**gltA, Citrate synthase in Escherichia coli**

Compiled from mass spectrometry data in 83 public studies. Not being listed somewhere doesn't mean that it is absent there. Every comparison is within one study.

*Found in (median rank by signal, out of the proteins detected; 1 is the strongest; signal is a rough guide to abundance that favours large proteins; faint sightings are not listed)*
- cultured cells (Escherichia coli with Piromyces finnis) [rank 17 of 1600 (1 study)]
- biofilm [rank 110 of 2100 (2 studies, 76 to 140)]
- cultured cells [rank 94 of 1600 (70 studies, middle half 66 to 170)]
- cultured cells (Escherichia coli with Escherichia phage hildybeyeler) [rank 130 of 2400 (1 study)]
- adhered cells [rank 90 of 1000 (1 study)]
- cultured cells (Escherichia coli with Escherichia virus T7) [rank 270 of 2700 (1 study)]
- cultured cells (Escherichia coli with Eggerthella lenta) [rank 800 of 1300 (1 study)]
- SNU-C5 cells (Homo sapiens with Escherichia coli) [rank 5100 of 9100 (1 study)]

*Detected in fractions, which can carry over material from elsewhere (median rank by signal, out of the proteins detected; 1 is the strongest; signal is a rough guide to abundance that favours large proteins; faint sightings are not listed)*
- cultured cells, soluble high molecular weight fraction [rank 32 of 1800 (1 study)]
- culture medium (Escherichia phage lambda with Escherichia coli) [rank 29 of 1500 (1 study)]
- cultured cells, soluble fraction [rank 71 of 2100 (1 study)]
- cultured cells, Tris-soluble fraction [rank 54 of 830 (1 study)]
- cultured cells, 20S particles [rank 130 of 1100 (1 study)]
- cultured cells, inclusion bodies [rank 140 of 1100 (1 study)]
- cultured cells, insoluble fraction [rank 230 of 1900 (3 studies, 66 to 300)]
- cultured cells, 30S ribosomal particles [rank 230 of 1000 (1 study)]
- cultured cells, extracellular vesicles [rank 200 of 750 (1 study)]
- cultured cells, 40S particles [rank 230 of 1000 (1 study)]
- cultured cells, protein aggregates [rank 690 of 2400 (1 study)]

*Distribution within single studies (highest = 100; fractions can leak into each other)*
- fractions of cultured cells: Tris-soluble fraction 100, Tris/Triton X-100-soluble fraction 10

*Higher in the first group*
- dnaKJ deletion vs wild type [Escherichia coli MG1655 cells grown in LB]: 2.3-fold (n=2)
- dnaKJ and lon deletion vs wild type [Escherichia coli MG1655 cells grown in LB]: 1.9-fold (n=2)
- ssrA deletion vs wild type, both with pMW118 vector [Escherichia coli BW25113 cultures carrying the pMW118 vector]: 2.1-fold (n=3)
- periplasmic hGH production (DsbA signal peptide) vs empty vector [Escherichia coli W3110 Δrha cells carrying a rhamnose-inducible expression vector, grown in LB]: 2-fold (n=3)
- periplasmic hGH production (Hbp signal peptide) vs empty vector [Escherichia coli W3110 Δrha cells carrying a rhamnose-inducible expression vector, grown in LB]: 1.7-fold (n=3)
- periplasmic hGH production (OmpA signal peptide) vs empty vector [Escherichia coli W3110 Δrha cells carrying a rhamnose-inducible expression vector, grown in LB]: 2-fold (n=3)
- aerobic vs anaerobic growth, wild type [uropathogenic Escherichia coli CFT073 cells grown in MOPS glucose minimal medium]: 2.2-fold (n=3)
- aerobic vs anaerobic growth, wild type [Escherichia coli K-12 MG1655 cells grown in MOPS glucose minimal medium]: 2.1-fold (n=3)
- rpoB H526Y mutant vs wild type [Escherichia coli MG1655 cultures grown to mid-log phase]: 2.2-fold (n=3)
- hfq deletion vs wild type [Escherichia coli K-12 MG1655 cells grown in Gutnick minimal medium and nitrogen-starved for 24 h]: 2.5-fold (n=3)
- 0.45 mM glyphosate from start (chronic) vs vehicle control [Escherichia coli K-12 MG1655 cultures in minimal medium]: 2.1-fold (n=3)
- 0.95 mM glyphosate from start (chronic) vs vehicle control [Escherichia coli K-12 MG1655 cultures in minimal medium]: 3.5-fold (n=3)
- 0.95 mM glyphosate added at 4 h (acute) vs vehicle control [Escherichia coli K-12 MG1655 cultures in minimal medium]: 1.7-fold (n=3)
- evolved K4Me1 vs K4e parental strain [engineered formatotrophic Escherichia coli K4 strains]: 2-fold (n=3)
- stationary phase (22 h) vs exponential phase (3 h) [Escherichia coli BLR(DE3) cells grown in Luria Bertani broth]: 2.3-fold (n=5)
- EPEC-1 TirAA infection (2 h) vs uninfected [human SNU-C5 colorectal cancer cells]: 25-fold (n=2)

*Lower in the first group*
- pta mutant vs wild type [Escherichia coli cells]: 1.7-fold (n=3)
- norvaline added vs no addition, editing-deficient IleRS [Escherichia coli K-12 cells]: 1.7-fold (n=4)
- 90 min outgrowth vs stationary phase (0 min) [Escherichia coli K-12 cells growing in LB]: 8.5-fold (n=2)
- early stationary phase vs exponential phase [Escherichia coli K-12 DH5α cells grown in M9LB medium]: 1.5-fold (n=3)
- early stationary phase vs exponential phase [OOPS interphase (protein-RNA adducts) from UV-cross-linked Escherichia coli K-12 DH5α cells grown in M9LB medium]: 1.3-fold (n=3)
- sdsR deletion vs wild type [Escherichia coli K-12 MG1655 cells grown in Gutnick minimal medium and nitrogen-starved for 24 h]: 1.3-fold (n=3)
- nitroxoline-resistant mutant M1 vs wild type [Escherichia coli ATCC 25922 grown to early stationary phase in Mueller-Hinton broth]: 2.1-fold (n=4)
- nitroxoline-resistant mutant M7 vs wild type [Escherichia coli ATCC 25922 grown to early stationary phase in Mueller-Hinton broth]: 2.2-fold (n=4)
- nitroxoline-resistant mutant M10 vs wild type [Escherichia coli ATCC 25922 grown to early stationary phase in Mueller-Hinton broth]: 6.2-fold (n=4)
- lon E240K suppressor vs rnpA49 parent, both at 30 C [Escherichia coli K-12 MG1655 cultures]: 2.1-fold (n=2)
- lon E240K suppressor vs rnpA49 parent, both at 40 C [Escherichia coli K-12 MG1655 cultures]: 1.9-fold (n=2)
- tusA deletion vs wild type [Escherichia coli BW25113 cells grown anaerobically in LB with nitrate]: 1.8-fold (n=3)
- corramycin (0.125x MIC) vs DMSO [Escherichia coli ATCC 25922 cells grown in LB to early stationary phase]: 1.9-fold (n=4)
- glucose plus casamino acids vs glucose only, wild type [Escherichia coli BW25113 cells grown in M9 minimal medium]: 3.2-fold (n=3)
- glucose plus casamino acids vs glucose only, argR deletion [Escherichia coli BW25113 cells grown in M9 minimal medium]: 2.3-fold (n=3)
- strain LY177 vs strain BW25113, both in glucose [Escherichia coli cells grown in M9 minimal medium]: 1.9-fold (n=3)
- glucose plus casamino acids vs glucose only, strain LY177 [Escherichia coli cells grown in M9 minimal medium]: 2.1-fold (n=3)
- evolved clones after 18 rounds of adaptive evolution vs starting unevolved strain [engineered fermentation-deficient Escherichia coli CM15 strain expressing the rBOX fatty-alcohol pathway, grown on glucose in M9 medium]: 2.8-fold (n=3)

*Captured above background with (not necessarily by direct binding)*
- phosphohistidine analog probe pull-down vs methyl control probe pull-down [photoaffinity probe streptavidin pull-downs from Escherichia coli K-12 lysate]: 61-fold (n=3)

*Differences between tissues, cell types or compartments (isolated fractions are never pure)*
- Tris/Triton X-100-soluble fraction vs Tris-soluble fraction [Escherichia coli K-12 MG1655 cells grown in LB to early stationary phase]: 6.3-fold lower (n=3)
- outer membrane vesicles vs parent whole bacteria [Escherichia coli cultured cells]: 1.7-fold higher (n=3)